## Streptomyces coelicolor Alkyl hydroperoxide reductase E (SCO2369)

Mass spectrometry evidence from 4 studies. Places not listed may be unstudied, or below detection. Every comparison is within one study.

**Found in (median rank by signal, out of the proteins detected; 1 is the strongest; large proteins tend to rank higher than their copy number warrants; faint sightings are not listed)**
* cultured cells — rank 230 of 1900 (4 studies, 170 to 550)

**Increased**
* strain 2H1I vs wild type — Streptomyces coelicolor colonies grown on SFM agar — 3× (n=3)
* strain 8H1B vs wild type — Streptomyces coelicolor colonies grown on SFM agar — 1.6× (n=3)
* strain 9H1A vs wild type — Streptomyces coelicolor colonies grown on SFM agar — 2.8× (n=3)